Title: CLEC11A C-type lectin domain family 11 member A in Homo sapiens [Q9Y240]

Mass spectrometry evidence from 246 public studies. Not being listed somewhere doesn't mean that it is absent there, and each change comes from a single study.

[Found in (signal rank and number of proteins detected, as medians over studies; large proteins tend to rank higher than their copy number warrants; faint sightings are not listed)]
* outer annulus fibrosus; #130 of 1500 (1 study)
* cartilage; #81 of 620 (1 study)
* dentin; #45 of 120 (1 study)
* annulus fibrosus; #43 of 100 (1 study)
* articular cartilage; #110 of 630 (3 studies, 65 to 240)
* nucleus pulposus; #130 of 830 (1 study)
* NP/inner annulus fibrosus; #160 of 990 (1 study)
* inner annulus fibrosus; #160 of 970 (1 study)
* meninges; #310 of 3100 (1 study)
* aortic valve; #420 of 3800 (1 study)
* arterial media; #180 of 670 (1 study)
* soleus muscle; #590 of 5800 (1 study)
* skull bone marrow; #660 of 4300 (1 study)
* amniotic fluid; #420 of 1700 (2 studies, 390 to 450)
* mitral valve; #670 of 3000 (1 study)
* 3D intestinal model; #430 of 1100 (1 study)
* skull; #860 of 4200 (2 studies, 480 to 1200)
* carotid artery; #650 of 2200 (1 study)
* pancreatic β-like cell spheroids; #690 of 2400 (1 study)
* cerebrospinal fluid; #470 of 1000 (14 studies, middle half 420 to 550)
* ML-2 cells; #1100 of 5800 (1 study)
* intervertebral disc; #600 of 1400 (1 study)
* pancreatic tumor stroma; #750 of 1900 (1 study)
* pancreatic tumor; #1200 of 5100 (4 studies, 1100 to 2800)
* pancreatic stroma; #1300 of 5300 (1 study)
* 3D intestinal model (Homo sapiens with Entamoeba histolytica); #680 of 1200 (1 study)
* epiretinal membrane; #660 of 1200 (1 study)
* Kasumi-1 cells; #1300 of 4500 (3 studies, 1200 to 1600)
* HEL92.1.7 cells; #1500 of 5800 (1 study)
* OCI-AML2 cells; #1500 of 5200 (2 studies, 1200 to 1700)
* NB4 cells; #1400 of 4900 (2 studies, 1300 to 1500)
* carotid atherosclerotic plaque; #1100 of 3000 (2 studies, 870 to 1400)
* MOLM-13 cells; #1600 of 5800 (3 studies, 1400 to 5100)
* drain fluid; #740 of 1100 (1 study)
* vertebra bone marrow; #1700 of 5400 (1 study)
* OCI-AML3 cells; #1600 of 4500 (2 studies, 1400 to 1800)
* pelvis bone marrow; #1700 of 5500 (1 study)
* ME-1 cells; #1800 of 5800 (1 study)
* MV4-11 cells; #1900 of 6300 (6 studies, 1100 to 5800)
* RS4;11 cells; #1800 of 5800 (1 study)
* HL-60 cells; #1500 of 3900 (2 studies, 810 to 2300)
* THP-1 cells; #1800 of 5000 (16 studies, middle half 790 to 2300)
* thoracic aorta; #2100 of 6800 (1 study)
* Mono-Mac-6 cells; #2000 of 6000 (1 study)
* articular chondrocytes; #2300 of 7200 (1 study)
* MM6 cells; #2100 of 5900 (1 study)
* IMR-90 cells; #2400 of 7500 (1 study)
* sonicate fluid; #1500 of 2700 (1 study)
* EOL-1 cells; #2200 of 5900 (1 study)
* platelets; #1800 of 3800 (2 studies, 1300 to 2300)
* HT-1080 cells; #2700 of 8200 (3 studies, 2200 to 3100)
* RKO cells; #2500 of 7100 (4 studies, 1900 to 3100)
* pleura; #2200 of 5500 (1 study)
* MUTZ-3 cells; #2000 of 4200 (1 study)
* OCI-AML5 cells; #2400 of 5900 (1 study)
* breast tumor; #2200 of 4900 (3 studies, 690 to 2300)
* THP-1 macrophages; #2400 of 5500 (6 studies, 2100 to 3800)
* UT-7 cells; #2500 of 5900 (1 study)
* liver metastasis; #2800 of 7000 (1 study)
* femoral artery; #2000 of 3600 (1 study)
* exocrine pancreas parenchyma; #1700 of 2500 (1 study)
* Ewing sarcoma xenograft tumors (Homo sapiens with Mus musculus); #2600 of 5600 (1 study)
* CD4+CCR6+ T cells; #2400 of 5000 (1 study)
* metastatic pancreatic ductal adenocarcinoma tumor; #2900 of 7000 (1 study)
* bile duct; #2300 of 4600 (1 study)
* SKM-1 cells; #2700 of 6000 (1 study)
* choroid plexus organoids; #2800 of 6300 (1 study)
* TEX cells; #2900 of 6800 (1 study)
* peripheral blood AML blasts; #2700 of 5500 (1 study)
* skin fibroblasts; #3100 of 7300 (2 studies, 2600 to 3600)
* CCRF-CEM cells; #2200 of 3600 (1 study)
* K562 cells; #3200 of 7700 (3 studies, 2700 to 3900)
* lentoid bodies; #3400 of 8700 (1 study)
* liver spheroids; #2800 of 5900 (1 study)
* AML cells; #2800 of 6000 (3 studies, 2200 to 3300)
* melanoma; #3200 of 7300 (1 study)
* blood platelets; #2300 of 3700 (2 studies, 2200 to 2300)
* HEL cells; #2800 of 5500 (1 study)
* thyroid gland; #2500 of 4100 (2 studies, 2200 to 2700)
* synovial membrane; #3200 of 7000 (1 study)
* SIG-M5 cells; #3000 of 5800 (1 study)
* Jurkat cells; #3300 of 7000 (4 studies, 2000 to 5200)
* DKFZ-BT40 cells; #3000 of 5600 (1 study)
* vertebra; #3000 of 5700 (1 study)
* peripheral blood leukemia cells; #3100 of 5600 (3 studies, 3000 to 3100)
* iPSC-derived cardioids; #2800 of 4600 (1 study)
* U937 cells; #3100 of 5400 (4 studies, 1600 to 3600)
* KG-1 cells; #3300 of 6000 (1 study)
* microglia; #3700 of 7200 (1 study)
* medulloblastoma; #4000 of 8200 (1 study)
* WM239A cells; #3700 of 7200 (1 study)
* TIG-3 cells; #3600 of 6700 (1 study)
* SEM cells; #4000 of 8100 (1 study)
* medulloblastoma tumor; #4000 of 8300 (1 study)
* ovarian carcinoma; #2900 of 4400 (1 study)
* hepatic stellate cells; #3600 of 6400 (1 study)
* HMy2.C1R cells; #3900 of 7700 (1 study)
* PL-21 cells; #3400 of 5700 (1 study)
* iPSC-derived cardiomyocytes; #3500 of 6000 (1 study)
* pancreas; #3700 of 6400 (3 studies, 1500 to 4200)
* BT40 cells; #3200 of 4600 (1 study)
* MRC-5 cells; #3600 of 5900 (1 study)
* LPS141 cells; #3800 of 6600 (1 study)
* foreskin fibroblasts; #4000 of 7200 (1 study)
* MRC-5 cells (Homo sapiens with Simian adenovirus Y25 with Severe acute respiratory syndrome coronavirus 2); #3600 of 5900 (1 study)
* THP-1 cells (Homo sapiens with Semliki Forest virus); #3300 of 4900 (1 study)
* fibroblasts; #4100 of 7500 (2 studies, 3900 to 4300)
* peripheral blood mononuclear cells; #4000 of 6500 (2 studies, 3800 to 4100)
* DKFZ-BT66 cells; #3700 of 5700 (1 study)
* U2OS cells; #4300 of 7500 (4 studies, 3600 to 4900)
* lung tumor; #4100 of 6800 (2 studies, 3600 to 4500)
* pelvis; #3700 of 5400 (1 study)
* AML blasts; #3500 of 5000 (1 study)
* SW620 cells; #4200 of 7200 (1 study)
* liver sinusoidal endothelial cells; #4100 of 6800 (1 study)
* pancreatic neuroendocrine neoplasm; #4200 of 7000 (1 study)
* fibroblasts (Homo sapiens with Murine respirovirus); #4400 of 7300 (1 study)
* HFFF2 cells; #4200 of 6700 (1 study)
* kidney; #4200 of 6400 (1 study)
* head and neck squamous cell carcinoma tumor; #5000 of 9200 (1 study)
* kidney tubulointerstitium; #4300 of 6800 (1 study)
* Ewing sarcoma cells; #4500 of 7300 (1 study)
* BJ-5ta cells; #4200 of 6400 (1 study)
* T-ALL cells; #4600 of 7500 (1 study)
* lung; #5000 of 8800 (3 studies, 4000 to 5300)
* midbrain organoids; #4200 of 6300 (1 study)
* leukemic stem/progenitor cells; #4700 of 7800 (1 study)
* ovarian tumor; #4800 of 8100 (2 studies, 4400 to 5200)
* mesenchymal stem cells; #4200 of 6300 (1 study)
* HFFF2 cells (Homo sapiens with Human betaherpesvirus 5); #4400 of 6800 (1 study)
* NALM-6 cells; #5000 of 8100 (1 study)
* THP-1 macrophages (Homo sapiens with Vaccinia virus); #4700 of 7200 (1 study)
* giant cell tumor of bone cells; #4800 of 7000 (1 study)
* induced pluripotent stem cells; #4900 of 7100 (1 study)
* 1BR3-hTERT cells; #5000 of 7400 (1 study)
* LX-2 cells; #5000 of 7300 (2 studies, 4900 to 5100)
* cancer cell lines; #5000 of 7300 (1 study)
* placenta barrier model; #5000 of 7200 (1 study)
* SK-MEL-2 cells; #5500 of 8000 (1 study)
* HFFF-TERT fibroblasts (Homo sapiens with Human betaherpesvirus 5); #5400 of 7800 (1 study)
* endothelial colony forming cells; #5700 of 8300 (1 study)
* NCI-H660 cells; #6600 of 9500 (1 study)

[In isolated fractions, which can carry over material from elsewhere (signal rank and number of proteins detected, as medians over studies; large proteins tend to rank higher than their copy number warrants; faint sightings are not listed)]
* RKO cells, culture medium; #14 of 2200 (1 study)
* 3D bone model, culture medium; #58 of 2300 (1 study)
* ASC52telo cells, extracellular vesicles; #92 of 3700 (1 study)
* WI-26 fibroblasts, culture medium; #88 of 2000 (1 study)
* dental pulp stem cells, culture medium; #110 of 2300 (1 study)
* MDA-MB-231 cells, exosomes; #56 of 530 (1 study)
* Kelly cells, culture medium; #65 of 690 (1 study)
* dermal fibroblasts, culture medium; #99 of 1500 (2 studies, 65 to 130)
* HS-5 cells, culture medium; #110 of 1900 (1 study)
* NB-19 cells, culture medium; #78 of 750 (1 study)
* adipose-derived stem cells, culture medium; #81 of 700 (1 study)
* stem cells from human exfoliated deciduous teeth, culture medium; #160 of 2100 (1 study)
* adipose-derived mesenchymal stromal cells, culture medium; #110 of 870 (4 studies, 69 to 190)
* fibroblasts, culture medium; #95 of 510 (2 studies, 19 to 170)
* bone marrow mesenchymal stromal cells, culture medium; #200 of 1900 (1 study)
* mesenchymal stromal cells, extracellular vesicles; #210 of 2200 (1 study)
* osteochondral explant culture medium, culture medium; #98 of 450 (1 study)
* iPSC-derived cardiomyocytes, culture medium; #210 of 1500 (1 study)
* U937 cells, culture medium; #250 of 2100 (1 study)
* mesenchymal stem cells, culture medium; #170 of 950 (1 study)
* bone marrow mesenchymal stem cells, culture medium; #170 of 760 (2 studies, 130 to 200)
* breast fibroblasts, extracellular vesicles; #220 of 1100 (1 study)
* blood plasma, extracellular vesicles; #200 of 930 (1 study)
* cancer-associated fibroblasts, culture medium; #430 of 4100 (1 study)
* colorectal cancer cell lines, culture medium; #440 of 4100 (1 study)
* brain microvascular endothelial cells, extracellular vesicles; #310 of 1500 (1 study)
* cardiac progenitor cells, extracellular vesicles; #260 of 1100 (1 study)
* myotubes, culture medium; #410 of 2500 (1 study)
* lung cancer cell lines, culture medium; #540 of 4100 (1 study)
* ARPE-19 cells, extracellular vesicles; #350 of 1700 (1 study)
* C91/PL cells, virions (Homo sapiens with Human T-lymphotropic virus 1); #420 of 2100 (1 study)
* MOLM-14 cells, extracellular vesicles; #480 of 2800 (1 study)
* cerebrospinal fluid, bead-enriched fraction; #370 of 1300 (1 study)
* pancreatic stellate cells, culture medium; #480 of 2100 (1 study)
* AC16 cells, extracellular vesicles; #500 of 2000 (1 study)
* engineered vascular tissue, soluble extract; #2400 of 8100 (1 study)

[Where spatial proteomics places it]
* endoplasmic reticulum (UniProt gives cytoplasm and secreted); MRC-5 cells, THP-1 cells

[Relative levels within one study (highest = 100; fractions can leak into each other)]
* pleura cancer cell lines 100, haematopoietic and lymphoid cancer cell lines 28, bone cancer cell lines 21, thyroid cancer cells 16, down to autonomic ganglia cancer cell lines 4
* HCC2157 cells 100, HCC1599 cells 48, MDA-MB-231 cells 46, BT-549 cells 44, down to HCC1937 cells 27
* RKO cells 100, induced pluripotent stem cells 26, HT-29 cells 24
* SEM cells cell surface 100, BEL-1 cells cell surface 92, BV-173 cells cell surface 62, TOM-1 cells cell surface 57, down to KOPN-8 cells cell surface 9
* dermal fibroblasts culture medium 100, adipose-derived mesenchymal stromal cells culture medium 68, dermal fibroblasts extracellular vesicles 7, adipose-derived mesenchymal stromal cells extracellular vesicles 3
* MM1 cells 100, ML-2 cells 67, Kasumi-1 cells 57, NB4 cells 55, down to PLB-985 cells 3
* CCRF-CEM cells 100, TMD5 cells 93, Kasumi-10 cells 85, NALL-1 cells 85, down to MOLT-4 cells 18
* skull 100, vertebra 32, pelvis 24
* colorectal cancer cell lines culture medium 100, cancer-associated fibroblasts culture medium 89, lung cancer cell lines culture medium 44, pancreatic cancer cell lines culture medium 33
* Jurkat cells 100, RKO cells 2, U2OS cells 2
* NCI-H23 cells culture medium 100, NCI-H1437 cells culture medium 8, NCI-H1975 cells culture medium 7
* NOMO-1 cells 100, MOLM-16 cells 29

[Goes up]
* osteogenic induction for 14 days vs growth medium (day 0), mock control cells [human ASC/TERT1 adipose-derived mesenchymal stem cells carrying an empty vector]: 2.2-fold (n=3)
* triple-negative breast tumor vs matched adjacent non-tumor tissue [surgically resected breast tissue from patients with triple-negative breast cancer]: 2.6-fold (n=9)
* embryoid body differentiation vs undifferentiated stem cells [embryoid bodies differentiated from human HS980 embryonic stem cells vs human HS980 embryonic stem cells]: 1.5-fold (n=3)
* HCMV infection (72 h) vs mock, in wild-type cells [human HFF-1 foreskin fibroblasts]: 1.8-fold (n=4)
* iPSC-derived endothelial cells (day 21) vs undifferentiated iPSCs [human iPSC-derived endothelial cells vs human induced pluripotent stem cells]: quantified only in iEC (n=3)
* imatinib-resistant ImR vs parental K562, both drug-free [human K562 chronic myeloid leukemia cells and their imatinib-resistant derivative ImR]: 1.7-fold (n=4)
* liver metastasis vs normal adjacent colon mucosa [liver tissue of patients with metastatic colorectal cancer vs colon tissue of patients with metastatic colorectal cancer]: 4-fold (n=4)
* A-83-01 vs no inhibitor, both with TGFb [human LX2 hepatic stellate cells]: 1.8-fold (n=3)
* 25% cell-free amniotic fluid vs none, both with TGFb [human LX2 hepatic stellate cells]: 1.5-fold (n=3)
* wheldone (1 µM, 24 h) vs DMSO [human OV231 ovarian cancer cells]: 1.5-fold (n=3)
* PDGFB vs DMSO [conditioned medium of human pancreatic stellate cells]: 2.2-fold (n=3)
* EZH2 inhibitor vs DMSO [human SU-DHL-6 diffuse large B cell lymphoma cells]: 1.5-fold (n=4)
* DOT1L inhibitor plus EZH2 inhibitor vs DMSO [human SU-DHL-6 diffuse large B cell lymphoma cells]: 1.9-fold (n=4)
* hypoxia vs normoxia, both at pH 6.4 [human SW1222 colorectal cancer cells]: 2-fold (n=3)
* acidic pH 6.4 vs pH 7.4, both in hypoxia [human SW1222 colorectal cancer cells]: 1.7-fold (n=3)
* fibroid vs myometrium [uterine fibroid tissue from women undergoing surgery vs uterine myometrium tissue from women undergoing surgery for uterine fibroids]: 2.1-fold (n=39)
* osteoblastic vs osteolytic prostate cancer bone metastasis [decalcified lumbar vertebral cancellous bone from human cadavers]: 3.4-fold (n=14)

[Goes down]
* about 26 weeks vs about 20 weeks of gestation [albumin-depleted amniotic fluid from pregnant women]: 1.3-fold (n=7)
* osteogenic induction for 14 days vs growth medium (day 0), control shRNA cells [human ASC/TERT1 adipose-derived mesenchymal stem cells carrying a control shRNA vector]: 1.5-fold (n=3)
* activated platelet-rich plasma vs platelet-poor plasma [blood plasma fractions of elderly patients after depletion of abundant proteins]: 1.5-fold (n=32)
* CHIR99021 vs untreated [concentrated conditioned medium of human bone marrow-derived multipotent stromal cells cultured in serum-free medium]: 1.6-fold (n=4)
* CHIR99021 plus IFN-gamma vs untreated [concentrated conditioned medium of human bone marrow-derived multipotent stromal cells cultured in serum-free medium]: 1.6-fold (n=4)
* wild-type anastellin (30 µM, 24 h) vs untreated [conditioned basal media from primary human coronary artery smooth muscle cells]: 5.4-fold (n=3)
* vaccinia virus 12 h vs 18 h mock [human HFFF-TERT fibroblasts]: 1.8-fold (n=3)
* vaccinia virus 18 h vs 18 h mock [human HFFF-TERT fibroblasts]: 1.8-fold (n=3)
* Inflachromene (5 days) vs untreated [proliferative early-passage human IMR90 lung fibroblasts]: 2.2-fold (n=3)
* serum starvation (0.01% FBS, 1 day) vs complete medium [proliferative early-passage human IMR90 lung fibroblasts]: 1.7-fold (n=3)
* iPSC 201B7 vs parental dermal fibroblasts [human induced pluripotent stem cells 201B7 vs human dermal fibroblasts HDF1388 in culture]: quantified only in Fibroblasts (n=3)
* differentiation day 2 (48 h) vs proliferating myoblasts (day -1) [immortalized human KM155C25 skeletal muscle satellite cells]: 1.4-fold (n=3)
* differentiation day 3 (72 h) vs proliferating myoblasts (day -1) [immortalized human KM155C25 skeletal muscle satellite cells]: 1.6-fold (n=3)
* differentiation day 4 (96 h) vs proliferating myoblasts (day -1) [immortalized human KM155C25 skeletal muscle satellite cells]: 1.6-fold (n=3)
* hepatocellular carcinoma vs intrahepatic cholangiocarcinoma on normal liver [fresh-frozen tumour tissue from patients with liver or bile duct cancers]: 23-fold (n=6)
* TGFb vs serum-free medium alone [human LX2 hepatic stellate cells]: 1.7-fold (n=3)
* palbociclib (7 days) vs DMSO [serum-free culture medium of human MDA-MB-231 breast cancer cells]: 1.6-fold (n=3)
* wild-type FLI1 overexpression vs empty vector [human MEG-01 megakaryoblastic cells]: 1.7-fold (n=4)
* 100 nM crenolanib vs DMSO control [extracellular vesicles secreted by human MOLM-14 acute myeloid leukemia cells]: 2-fold (n=3)
* 10 nM crenolanib plus 50 nM HPI-1 vs DMSO control [extracellular vesicles secreted by human MOLM-14 acute myeloid leukemia cells]: 1.9-fold (n=3)
* crenolanib vs PDGFB [conditioned medium of human pancreatic stellate cells]: 1.5-fold (n=3)
* CTCF degradation by IAA (24 h) vs untreated [human SEM B-cell acute lymphoblastic leukemia cells carrying an auxin-inducible degron on CTCF]: 1.3-fold (n=3)
* LPS (100 ng/ml, 24 h) vs untreated [human THP-1 monocytic cells]: 3.4-fold (n=3)
* Semliki Forest virus infection vs mock [human THP-1 cells]: 3.8-fold (n=4)
* PMA (24 h) vs untreated, in CAPN2 knockout cells [human CAPN2-knockout THP-1 cells]: 2.1-fold (n=4)
* TNF plus cycloheximide (24 h) vs before treatment [culture supernatant of human THP-1 cells]: 8.6-fold (n=4)
* MVA infection (4 h) vs mock-infected (4 h) [PMA-differentiated human THP-1 macrophages]: 1.9-fold (n=2)
* MVA infection (12 h) vs mock-infected (12 h) [PMA-differentiated human THP-1 macrophages]: 1.7-fold (n=2)
* MVA infection with cytosine arabinoside (12 h) vs mock-infected (12 h) [PMA-differentiated human THP-1 macrophages]: 1.7-fold (n=2)
* M1 polarisation (IFN-γ and LPS) vs unpolarised M0 [serum-free conditioned medium from PMA-differentiated human THP-1 macrophages]: 2.6-fold (n=3)
* PMA-differentiated M0 macrophages vs undifferentiated THP-1 monocytes [PMA-differentiated human THP-1 macrophages vs human THP-1 cells]: 2.2-fold (n=3)
* prostratin vs untreated [human U1 promonocytic cells latently infected with HIV-1]: 1.5-fold (n=3)
* DON vs untreated [human U1 promonocytic cells latently infected with HIV-1]: 1.8-fold (n=3)
* DON plus prostratin vs untreated [human U1 promonocytic cells latently infected with HIV-1]: 1.7-fold (n=3)
* 32 °C vs 37 °C in non-silencing control cells [human U-2 OS osteosarcoma cells]: 1.6-fold (n=4)
* 32 °C vs 37 °C in CPSF6 knockdown cells [human U-2 OS osteosarcoma cells]: 1.8-fold (n=4)
* TNF plus Smac mimetic plus IDN-6556 (7 h) vs untreated [culture supernatant of human U937 cells]: 27-fold (n=4)
* IDN-6556 added to TNF plus Smac mimetic (7 h) [culture supernatant of human U937 cells]: 19-fold (n=4)
* prostratin vs untreated [human U937 promonocytic cells]: 1.5-fold (n=3)
* DON vs untreated [human U937 promonocytic cells]: 2.3-fold (n=3)
* DON plus prostratin vs untreated [human U937 promonocytic cells]: 2.3-fold (n=3)

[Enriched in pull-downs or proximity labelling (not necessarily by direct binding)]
* 3D spheres enriched for cancer stem cells vs adherent 2D culture [primary high-grade serous ovarian cancer cells derived from patient ascites and cultured ex vivo]: 1.9-fold (n=10)
* hnRNPM-GFP pull-down vs GFP alone [anti-GFP pull-downs from human THP-1 monocytic cells]: quantified only in hnRNPM-GFP (n=4)

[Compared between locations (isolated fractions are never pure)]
* amniotic mesenchymal stem cell medium vs amniotic epithelial cell medium [Homo sapiens culture medium]: quantified only in hAMSC medium (n=3)
* anion exchange late peak vs protein extract [guanidine-HCl extracts of thoracic aortic aneurysm tissue from patients]: 3.5-fold higher (n=4)
* P1 subpopulation vs unfractionated bulk sEVs [Homo sapiens cardiac progenitor cells extracellular vesicles]: 2.5-fold lower (n=4)
* P2 subpopulation vs unfractionated bulk sEVs [Homo sapiens cardiac progenitor cells extracellular vesicles]: 1.9-fold lower (n=4)
* hepatic stellate cells vs hepatocytes [Homo sapiens]: quantified only in Stellate cells (n=3)
* extracellular vesicle fraction vs soluble factor fraction [serum-free conditioned medium of human MRC5 lung fibroblasts]: 11-fold lower (n=5)
* stroma vs tumor epithelium [Homo sapiens]: 5.4-fold higher (n=15)
* RKO cells vs iPSCs [Homo sapiens]: 3.9-fold higher (n=3)
* skull vs pelvis [Homo sapiens]: 4.3-fold higher (n=15)
* skull vs vertebra [Homo sapiens]: 3.1-fold higher (n=15)
* subacromial bursa vs supraspinatus tendon [Homo sapiens]: 4.8-fold lower (n=7)